## Probable ATP-binding/permease fusion ABC transporter (PA5231) in Pseudomonas aeruginosa

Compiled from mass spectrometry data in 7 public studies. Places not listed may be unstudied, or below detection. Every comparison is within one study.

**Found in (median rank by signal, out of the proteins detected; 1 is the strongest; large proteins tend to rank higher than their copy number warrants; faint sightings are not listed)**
  cultured cells (Pseudomonas aeruginosa with Pseudomonas phage WCHPA-P1) [rank 940 of 3400 (1 study)]
  cultured cells [rank 1900 of 3800 (5 studies, 740 to 2500)]
  cultured cells (Pseudomonas aeruginosa with Pseudomonas phage phiKZ) [rank 2100 of 3300 (1 study)]

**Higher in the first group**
  Pseudomonas aeruginosa clinical isolate LESB58 grown in cation-adjusted Mueller-Hinton broth | carbenicillin (4 h) vs untreated 4 h control | 2.2x (n=4)